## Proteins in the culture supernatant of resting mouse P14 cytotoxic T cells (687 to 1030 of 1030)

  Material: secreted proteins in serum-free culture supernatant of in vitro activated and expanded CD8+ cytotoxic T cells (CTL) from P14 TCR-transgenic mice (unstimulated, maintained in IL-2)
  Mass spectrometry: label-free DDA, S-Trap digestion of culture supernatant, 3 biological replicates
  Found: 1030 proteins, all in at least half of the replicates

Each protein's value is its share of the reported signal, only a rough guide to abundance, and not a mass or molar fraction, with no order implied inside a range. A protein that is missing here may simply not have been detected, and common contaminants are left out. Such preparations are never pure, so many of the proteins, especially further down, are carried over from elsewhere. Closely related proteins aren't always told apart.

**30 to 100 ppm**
  Aacs [Q9D2R0]  usual location: cytoplasm and cytosol
  Abcf1 [Q6P542]  usual location: cytoplasm and nucleus
  Actl6a [Q9Z2N8]  usual location: nucleus
  Acyp1 [P56376]
  Akr1c13 [Q8VC28]
  Alad [P10518]  usual location: cytoplasm and cytosol
  Ap2b1 [Q9DBG3]  usual location: cell membrane and membrane
  Ap2m1 [P84091]  usual location: cell membrane and membrane
  Apeh [Q8R146]  usual location: cytoplasm
  Arhgap45 [Q3TBD2]  usual location: cytoplasm and cell projection
  Asf1b/Asf1a [Q9DAP7]  usual location: nucleus and cytoplasm
  Atp5if1 [O35143]  usual location: mitochondrion
  Atp6v1a [P50516]  usual location: cytoplasm and cytosol
  Atp6v1c1 [Q9Z1G3]  usual location: cytoplasmic vesicle and secretory vesicle
  Banf1 [O54962]  usual location: nucleus and chromosome
  Bax [Q07813]  usual location: mitochondrion and cytoplasm
  Bcat1 [P24288]  usual location: cytoplasm
  Camk4 [P08414]  usual location: cytoplasm and nucleus
  Cbr1 [P48758]  usual location: cytoplasm
  Ccdc6 [D3YZP9]  usual location: cytoplasm and cytoskeleton
  Cdk1 [P11440]  usual location: nucleus and cytoplasm
  Cfdp1 [O88271]  usual location: chromosome and centromere
  Chd4 [Q6PDQ2]  usual location: nucleus and cytoplasm
  Chmp1a [Q921W0]  usual location: cytoplasm and endosome membrane
  Chrac1 [Q9JKP8]  usual location: nucleus
  Clip1 [Q922J3]  usual location: cytoplasm and cytoskeleton
  Clns1a [Q61189]  usual location: cytoplasm and cytosol
  Copa [Q8CIE6]  usual location: cytoplasm and Golgi
  Copb1 [Q9JIF7]  usual location: cytoplasm and Golgi
  Cops4 [O88544]  usual location: cytoplasm and nucleus
  Copz1 [P61924]  usual location: cytoplasm and Golgi
  Coro1b [Q9WUM3]  usual location: cytoplasm and cytoskeleton
  Cox17 [P56394]  usual location: mitochondrion and cytoplasm
  Cpsf6 [Q6NVF9]  usual location: nucleus and nucleoplasm
  Crot [Q9DC50]  usual location: peroxisome
  Cst3 [P21460]  usual location: secreted
  Cst7 [O89098]  usual location: secreted
  Czib [Q8BHG2]
  Dctn2 [Q99KJ8]  usual location: cytoplasm and cytoskeleton
  Ddx1 [Q91VR5]  usual location: nucleus and cytoplasm
  Ddx17 [Q501J6]  usual location: nucleus and nucleolus
  Ddx46 [Q569Z5]  usual location: nucleus and cajal body
  Dkc1 [Q9ESX5]  usual location: nucleus and nucleolus
  Dnajc7 [Q9QYI3]  usual location: cytoplasm and nucleus
  Dnm2 [P39054]  usual location: cytoplasm and cytoskeleton
  Dpy30 [Q99LT0]  usual location: nucleus and Golgi
  Dsp [E9Q557]  usual location: cell junction and desmosome
  Dstn [Q9R0P5]
  Dtd1 [Q9DD18]  usual location: nucleus and cytoplasm
  Dynlrb1 [P62627]  usual location: cytoplasm and cytoskeleton
  Eef1akmt1 [Q9CY45]  usual location: cytoplasm
  Eif2b3 [B1AUN2]
  Eif3d [O70194]  usual location: cytoplasm
  Eif5 [P59325]  usual location: cytoplasm
  Eif6 [O55135]  usual location: cytoplasm and nucleus
  Erp44 [Q9D1Q6]  usual location: endoplasmic reticulum
  Evl [P70429]  usual location: cytoplasm and cytoskeleton
  Fbl [P35550]  usual location: nucleus and nucleolus
  Fen1 [P39749]  usual location: nucleus and nucleolus
  Fermt3 [Q8K1B8]  usual location: cell projection and podosome
  Fnbp1 [Q80TY0]  usual location: cytoplasm and cytoskeleton
  Fth1 [P09528]  usual location: cytoplasm and cytoplasmic vesicle
  Fus [P56959]  usual location: nucleus
  Fyb1 [O35601]  usual location: cytoplasm and nucleus
  Glo1 [Q9CPU0]
  Glud1 [P26443]  usual location: mitochondrion and endoplasmic reticulum
  Gmps [Q3THK7]  usual location: cytoplasm and cytosol
  Gnb2/Gnb4 [P62880]  usual location: cytoplasm and perinuclear region
  Grwd1 [Q810D6]  usual location: nucleus and nucleolus
  H2-Q8 [P14430]  usual location: membrane
  Hdac1 [O09106]  usual location: nucleus
  Hdlbp [Q8VDJ3]  usual location: cytoplasm and nucleus
  Hemgn [Q9ERZ0]  usual location: nucleus
  Hmbs [P22907]  usual location: cytoplasm and cytosol
  Hmgcs1 [Q8JZK9]  usual location: cytoplasm
  Huwe1 [Q7TMY8]  usual location: cytoplasm and nucleus
  Iars1 [Q8BU30]  usual location: cytoplasm and cytosol
  Ifi35 [Q9D8C4]  usual location: cytoplasm and nucleus
  Il16 [O54824]  usual location: secreted and cytoplasm
  Impdh1 [P50096]  usual location: cytoplasm and nucleus
  Ipo7 [Q9EPL8]  usual location: cytoplasm and nucleus
  Kif15 [Q6P9L6]  usual location: cytoplasm and cytoskeleton
  Kpna1 [Q60960]  usual location: cytoplasm and nucleus
  Kpna3 [O35344]  usual location: cytoplasm and nucleus
  Lars1 [Q8BMJ2]  usual location: cytoplasm
  Ldhb [P16125]  usual location: cytoplasm and mitochondrion
  Lgals3 [P16110]  usual location: cytoplasm and nucleus
  Lgals3bp [Q07797]  usual location: secreted and extracellular space
  Lgals9 [O08573]  usual location: cytoplasm and nucleus
  Lig1 [P37913]  usual location: nucleus
  Limd2 [Q8BGB5]  usual location: cytoplasm and nucleus
  Lsm6 [P62313]  usual location: cytoplasm and nucleus
  Lsm7/Caskin2 [Q9CQQ8]  usual location: nucleus
  Lypla1 [P97823]  usual location: cytoplasm and cell membrane
  Mapk1 [P63085]  usual location: cytoplasm and cytoskeleton
  Mcm5 [P49718]  usual location: nucleus and chromosome
  Mcmbp [Q8R3C0]  usual location: nucleus
  Mfap1b/Mfap1a [C0HKD9]  usual location: nucleus
  Mif [P34884]  usual location: secreted and cytoplasm
  Mob1b/Mob1a [Q8BPB0]  usual location: cytoplasm and nucleus
  Mthfd1 [Q922D8]  usual location: cytoplasm
  Mtrex [Q9CZU3]  usual location: nucleus and nucleoplasm
  Mvp [Q9EQK5]  usual location: cytoplasm and nucleus
  Naa50 [Q6PGB6]  usual location: cytoplasm and nucleus
  Naca [Q60817]  usual location: cytoplasm and nucleus
  Nampt [Q99KQ4]  usual location: nucleus and cytoplasm
  Ncapd2 [Q8K2Z4]  usual location: nucleus and cytoplasm
  Ncaph [Q8C156]  usual location: nucleus and cytoplasm
  Nedd8 [P29595]  usual location: nucleus
  Nmi [O35309]  usual location: cytoplasm and nucleus
  Nop58 [Q6DFW4]  usual location: nucleus and nucleolus
  Nqo2 [Q9JI75]  usual location: cytoplasm
  Nrdc [Q8BHG1]  usual location: mitochondrion and cell projection
  Nudt5 [Q9JKX6]  usual location: nucleus
  Nutf2 [P61971]  usual location: cytoplasm and cytosol
  Nxt1/Nxt2 [Q9QZV9]  usual location: nucleus and cytoplasm
  Pabpn1 [Q8CCS6]  usual location: cytoplasm and nucleus
  Pacsin2 [Q9WVE8]  usual location: cytoplasm and cytoskeleton
  Pbdc1 [Q9D0B6]
  Pepd [Q11136]
  Pfdn6 [Q03958]
  Pik3r1 [P26450]
  Pitpnb [P53811]  usual location: Golgi and endoplasmic reticulum
  Pmpcb [Q9CXT8]  usual location: mitochondrion
  Polr2e [Q80UW8]  usual location: nucleus and nucleolus
  Ppil1 [Q9D0W5]  usual location: nucleus
  Ppme1 [Q8BVQ5]
  Ppp1cc [P63087]  usual location: cytoplasm and nucleus
  Ppp2cb [P62715]  usual location: cytoplasm and nucleus
  Ppp4r2 [Q0VGB7]  usual location: cytoplasm and cytoskeleton
  Prmt5 [Q8CIG8]  usual location: cytoplasm and nucleus
  Prrc2c [Q3TLH4]  usual location: cytoplasm and stress granule
  Psip1 [Q99JF8]  usual location: nucleus
  Psmb2 [Q9R1P3]  usual location: cytoplasm and nucleus
  Psmd12 [Q9D8W5]
  Psmd13 [Q9WVJ2]
  Psmd3 [P14685]
  Psmd4 [O35226]
  Psmd9 [Q9CR00]
  Psme3 [P61290]  usual location: nucleus and cytoplasm
  Psph [Q99LS3]  usual location: cytoplasm and cytosol
  Puf60 [Q3UEB3]  usual location: nucleus
  Purb [O35295]  usual location: nucleus
  Pym1 [Q8CHP5]  usual location: cytoplasm and nucleus
  Rab8b [P61028]  usual location: cell membrane and cytoplasmic vesicle
  Rbpj [P31266]  usual location: nucleus and cytoplasm
  Rbx1 [P62878]  usual location: cytoplasm and nucleus
  Rnf114 [Q9ET26]  usual location: cytoplasm and nucleus
  Rpia [P47968]
  Rpl22l1 [Q9D7S7]
  Rps10 [P63325]  usual location: cytoplasm and nucleus
  Rrp12 [Q6P5B0]  usual location: nucleus and nucleolus
  Rrp9 [Q91WM3]  usual location: nucleus and nucleolus
  Safb [D3YXK2]  usual location: nucleus
  Sdf4 [Q61112]  usual location: Golgi
  Sephs1 [Q8BH69]  usual location: cell membrane and nucleus
  Serpinb6 [Q60854]  usual location: cytoplasm
  Sf3a3 [Q9D554]  usual location: nucleus
  Sf3b2 [Q3UJB0]  usual location: nucleus
  Sh3bgrl [Q9JJU8]  usual location: cytoplasm and cytosol
  Snrnp200 [Q6P4T2]  usual location: nucleus
  Sptbn5 [A0A571BF02]
  Sra1 [Q80VJ2]  usual location: nucleus and cytoplasm
  Srsf9 [Q9D0B0]  usual location: nucleus
  Stat3 [P42227]  usual location: cytoplasm and nucleus
  Sumo1 [P63166]  usual location: nucleus and cytoplasm
  Tacc3 [Q9JJ11]  usual location: cytoplasm and cytoskeleton
  Thbs1 [P35441]  usual location: secreted and cell surface
  Thop1 [Q8C1A5]  usual location: cytoplasm
  Tmod3 [Q9JHJ0]  usual location: cytoplasm and cytoskeleton
  Txlna [Q6PAM1]
  U2af1 [Q9D883]  usual location: nucleus
  U2af2 [P26369]  usual location: nucleus
  Ubap2l [Q80X50]  usual location: nucleus and chromosome
  Ube2c [Q9D1C1]
  Ube2g2 [P60605]  usual location: endoplasmic reticulum and lipid droplet
  Ube2m [P61082]
  Ubr7 [Q8BU04]
  Uso1 [Q9Z1Z0]  usual location: cytoplasm and cytosol
  Vcl [Q64727]  usual location: cell membrane and cell junction
  Vps26b [Q8C0E2]  usual location: cytoplasm and membrane
  Wbp11 [Q923D5]  usual location: nucleus and cytoplasm
  Wdr5 [P61965]  usual location: nucleus
  Xpnpep1 [Q6P1B1]  usual location: cytoplasm and cytosol
  Zc3h14 [Q8BJ05]  usual location: nucleus
  Zpr1 [Q62384]  usual location: nucleus and cytoplasm

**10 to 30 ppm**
  Actn1 [Q7TPR4]  usual location: cytoplasm and cytoskeleton
  Acy1 [Q99JW2]  usual location: cytoplasm
  Ado [Q6PDY2]
  Ago2 [Q8CJG0]  usual location: cytoplasm and p-body
  Aldoc [P05063]
  Apbb1ip [Q8R5A3]  usual location: cell membrane and cell projection
  Apip [Q9WVQ5]  usual location: cytoplasm
  Atg3 [Q9CPX6]  usual location: cytoplasm
  Atp6v1e1/Atp6v1e2 [P50518]  usual location: apical cell membrane and cytoplasmic vesicle
  Atp6v1h [Q8BVE3]  usual location: cytoplasmic vesicle and clathrin-coated vesicle membrane
  Atxn10 [P28658]  usual location: cytoplasm and perinuclear region
  Babam1 [Q3UI43]  usual location: cytoplasm and nucleus
  Bsg [P18572]  usual location: cell membrane and photoreceptor inner segment
  Cbx1 [P83917]  usual location: nucleus
  Ccdc86 [Q9JJ89]  usual location: nucleus and chromosome
  Ccdc88b [Q4QRL3]  usual location: membrane and cytoplasm
  Ccn3 [Q64299]  usual location: secreted and cytoplasm
  Ccna2 [P51943]  usual location: nucleus and cytoplasm
  Cd2bp2 [Q9CWK3]  usual location: cytoplasm and nucleus
  Cdc5l [Q6A068]  usual location: nucleus and cytoplasm
  Chm [Q9QXG2]  usual location: cytoplasm and cytosol
  Chmp1b1/Chmp1b2 [Q99LU0]  usual location: cytoplasm and cytosol
  Cltb [Q6IRU5]  usual location: cytoplasmic vesicle membrane and membrane
  Cops2 [P61202]  usual location: cytoplasm and nucleus
  Cul4b [A2A432]  usual location: cytoplasm and nucleus
  Dcaf8 [Q8N7N5]  usual location: nucleus and cytoplasm
  Def6 [Q8C2K1]  usual location: cytoplasm and cell membrane
  Dhx9 [O70133]  usual location: nucleus and nucleoplasm
  Dnajc9 [Q91WN1]  usual location: nucleus and cytoplasm
  Dock10 [Q8BZN6]  usual location: nucleus and cytoplasm
  Dync1h1 [Q9JHU4]  usual location: cytoplasm and cytoskeleton
  Dync1i2 [O88487]  usual location: cytoplasm and cytoskeleton
  Dync1li1 [Q8R1Q8]  usual location: cytoplasm and chromosome
  Ech1 [O35459]  usual location: mitochondrion and peroxisome
  Eftud2 [O08810]  usual location: nucleus
  Eif2b1 [Q99LC8]  usual location: cytoplasm and cytosol
  Eif2s2 [Q99L45]  usual location: cytoplasm and cytosol
  Elp1 [Q7TT37]  usual location: cytoplasm and nucleus
  Esd [Q9R0P3]  usual location: cytoplasm and cytoplasmic vesicle
  Etf1 [Q8BWY3]  usual location: cytoplasm
  Fam3c [Q91VU0]  usual location: secreted and cytoplasmic vesicle
  Fmr1 [P35922]  usual location: cytoplasm and cytoplasmic ribonucleoprotein granule
  Gabarapl2 [P60521]  usual location: cytoplasmic vesicle and autophagosome
  Gar1 [Q9CY66]  usual location: nucleus and nucleolus
  Gbp3 [Q61107]  usual location: cytoplasm and perinuclear region
  Gmppa [Q922H4]  usual location: cytoplasm
  Hk2 [O08528]  usual location: mitochondrion and cytoplasm
  Hmgn5 [Q9JL35]  usual location: nucleus
  Igfbp2 [P47877]  usual location: secreted
  Ik [Q9Z1M8]  usual location: nucleus and nucleoplasm
  Isoc1 [Q91V64]
  Itgb1 [P09055]  usual location: cell membrane and cell projection
  Itgb2 [P11835]  usual location: cell membrane and membrane raft
  Kat7 [Q5SVQ0]  usual location: nucleus and chromosome
  Khsrp [Q3U0V1]  usual location: nucleus and cytoplasm
  Klhdc4 [Q921I2]
  Kri1 [Q8VDQ9]
  Larp7 [Q05CL8]  usual location: nucleus and nucleoplasm
  Lrrc59 [Q922Q8]  usual location: microsome membrane and endoplasmic reticulum
  Lsm12 [Q9D0R8]  usual location: cytoplasm
  Ltv1 [Q6NSQ7]
  Luc7l [Q9CYI4]
  Manf [Q9CXI5]  usual location: secreted and endoplasmic reticulum
  Map2k1 [P31938]  usual location: cytoplasm and cytoskeleton
  Map7d1 [A2AJI0]  usual location: cytoplasm and cytoskeleton
  Mepce [Q8K3A9]  usual location: nucleus
  Metap1 [Q8BP48]  usual location: cytoplasm
  Msh2 [P43247]  usual location: nucleus and chromosome
  Naa10/Naa11 [Q9QY36]  usual location: cytoplasm and nucleus
  Napa [Q9DB05]  usual location: cell membrane
  Ndrg1 [Q62433]  usual location: cytoplasm and cytosol
  Nefh [P19246]  usual location: cytoplasm and cytoskeleton
  Nemf [Q8CCP0]  usual location: cytoplasm and cytosol
  Nfatc2 [Q60591]  usual location: cytoplasm and nucleus
  Nono [Q99K48]  usual location: nucleus and nucleolus
  Nop2 [Q922K7]  usual location: nucleus and nucleolus
  Nop56 [Q9D6Z1]  usual location: nucleus and nucleolus
  Nudt3 [Q9JI46]  usual location: cytoplasm and nucleus
  Pfdn4 [E9Q6U4]
  Pfkl [P12382]  usual location: cytoplasm
  Pgm3 [Q9CYR6]
  Ppat [Q8CIH9]
  Ppp1r12a [Q9DBR7]  usual location: cytoplasm and cytoskeleton
  Ppp2r2a [Q6P1F6]
  Ppwd1 [Q8CEC6]  usual location: nucleus
  Prdx5 [P99029]  usual location: mitochondrion and cytoplasm
  Prpf8 [Q99PV0]  usual location: nucleus
  Prps1 [Q9D7G0]
  Psmd5 [Q8BJY1]
  Psme3ip1 [Q91WE2]  usual location: nucleus
  Psmg1 [Q9JK23]  usual location: cytoplasm and endoplasmic reticulum
  Pspc1 [Q8R326]  usual location: nucleus and nucleolus
  Pxn [Q8VI36]  usual location: cytoplasm and cytoskeleton
  Pycr3 [Q9DCC4]  usual location: cytoplasm
  Rab14 [Q91V41]  usual location: recycling endosome and early endosome membrane
  Rab5c [P35278]  usual location: cell membrane and early endosome membrane
  Rbm15 [Q0VBL3]  usual location: nucleus and nucleoplasm
  Rras2/Rras [P62071]  usual location: cell membrane and Golgi
  Rrp1 [P56183]  usual location: nucleus and nucleolus
  Rtf2 [Q99K95]  usual location: chromosome
  Sars1 [P26638]  usual location: cytoplasm and nucleus
  Sart3 [Q9JLI8]  usual location: nucleus and nucleoplasm
  Satb1 [Q60611]  usual location: nucleus and pml body
  Sec23b [Q9D662]  usual location: cytoplasmic vesicle and copii-coated vesicle membrane
  Sell [P18337]  usual location: cell membrane
  Sema7a [Q9QUR8]  usual location: cell membrane
  Septin6 [Q9R1T4]  usual location: cytoplasm and cytoskeleton
  Setd7 [Q8VHL1]  usual location: nucleus and chromosome
  Sf3a2 [Q62203]  usual location: nucleus
  Slc7a6os [Q7TPE5]  usual location: cytoplasm and nucleus
  Sltm [Q8CH25]  usual location: nucleus
  Smarca4 [Q3TKT4]  usual location: nucleus
  Smc1a [Q9CU62]  usual location: nucleus and chromosome
  Smc3 [Q9CW03]  usual location: nucleus and chromosome
  Smu1 [Q3UKJ7]  usual location: cytoplasm and nucleus
  Snrpc [Q62241]  usual location: nucleus
  Snrpd3 [P62320]  usual location: cytoplasm and cytosol
  Snw1 [Q9CSN1]  usual location: nucleus
  Snx2 [Q9CWK8]  usual location: early endosome membrane and cell projection
  Snx5 [Q9D8U8]  usual location: endosome and early endosome
  Sp100 [O35892]  usual location: nucleus and pml body
  Spn [P15702]  usual location: membrane and cell projection
  Srp68 [Q8BMA6]  usual location: cytoplasm and nucleus
  Srp72 [E9Q740]
  Srsf5 [O35326]  usual location: nucleus
  Ssbp1 [Q9CYR0]  usual location: mitochondrion
  Ssna1 [Q9JJ94]  usual location: nucleus and cytoplasm
  Taf15 [Q8BQ46]
  Tax1bp1 [Q3UKC1]  usual location: cytoplasm and mitochondrion
  Tnfrsf8 [Q60846]  usual location: cell membrane
  Tor1aip1 [Q921T2]  usual location: nucleus
  Tpx2 [A2APB8]  usual location: nucleus and cytoplasm
  Trafd1 [Q3UDK1]
  Ubash3a [Q3V3E1]  usual location: cytoplasm and nucleus
  Ubtf [P25976]  usual location: nucleus and nucleolus
  Ubxn7 [Q6P5G6]  usual location: nucleus
  Uhrf1 [Q8VDF2]  usual location: nucleus
  Umps [P13439]
  Upf1 [Q9EPU0]  usual location: cytoplasm and p-body
  Usp9x [P70398]  usual location: cytoplasm and cytosol
  Vav1 [P27870]
  Vps35 [Q9EQH3]  usual location: cytoplasm and membrane
  Wdhd1 [P59328]  usual location: nucleus and nucleoplasm
  Wdr77 [Q99J09]  usual location: nucleus and cytoplasm
  Xpo5 [Q924C1]  usual location: nucleus and cytoplasm
  Ythdf2 [Q91YT7]  usual location: cytoplasm and cytosol
  Zap70 [P43404]  usual location: cytoplasm and cell membrane
  Zc3h15 [Q3TIV5]  usual location: cytoplasm and nucleus
  Zc3h18 [Q0P678]  usual location: nucleus
  Zfand6 [Q9DCH6]  usual location: cytoplasm
  Znf593 [Q9DB42]  usual location: nucleus and nucleolus

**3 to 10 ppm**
  Ankrd44 [B2RXR6]
  Chmp2a [Q9DB34]  usual location: late endosome membrane and cytoplasm
  Dlgap5 [Q8K4R9]  usual location: nucleus and cytoplasm
  Dnm1l [Q8K1M6]  usual location: cytoplasm and cytosol
  Hirip3 [Q8BLH7]  usual location: nucleus
  Ktn1 [Q61595]  usual location: endoplasmic reticulum
  Stk10 [O55098]  usual location: cell membrane